DTX47 Protein DETOXIFICATION 47, chloroplastic, Arabidopsis thaliana [Q945F0]

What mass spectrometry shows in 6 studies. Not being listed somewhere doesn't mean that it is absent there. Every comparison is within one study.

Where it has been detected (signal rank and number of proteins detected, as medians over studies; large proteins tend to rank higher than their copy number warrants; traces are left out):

- root; no. 5300 of 7600 (3 studies, 2700 to 5300)

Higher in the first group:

- leaves of mature rosette of Arabidopsis thaliana; ciaf1-1 mutant vs wild type Col-0: 1.8x (n=2)
- 12-day-old Arabidopsis thaliana seedlings; snap33-1 mutant vs wild type: 2.8x (n=3)
- Arabidopsis thaliana plants; nitrogen starvation vs control with nitrogen, in atg5 knockout: quantified only in atg5 N starvation (n=4)